== DDHD domain-containing protein (DDHD2) in Gallus gallus [A0A1D5P3Z3] ==

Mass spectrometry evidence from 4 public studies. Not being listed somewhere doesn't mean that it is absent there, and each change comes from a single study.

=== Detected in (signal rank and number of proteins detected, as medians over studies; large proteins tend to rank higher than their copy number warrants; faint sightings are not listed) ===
brain | no. 1700 of 6300 (1 study)
midbrain | no. 3300 of 5800 (1 study)

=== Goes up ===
chondrogenic micromass cultures from chicken embryonic limb bud chondroprogenitor cells | day 15 vs day 1 of chondrogenic culture | 2.2x (n=3)
chondrogenic micromass cultures from chicken embryonic limb bud chondroprogenitor cells | day 6 vs day 1 of chondrogenic culture | 2.6x (n=3)

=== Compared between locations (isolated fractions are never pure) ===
Gallus gallus embryo cells | migrasomes (collagen) vs cell body | 1.7x lower (n=3)
Gallus gallus embryo cells | migrasomes (trypsin) vs cell body | 1.5x lower (n=2)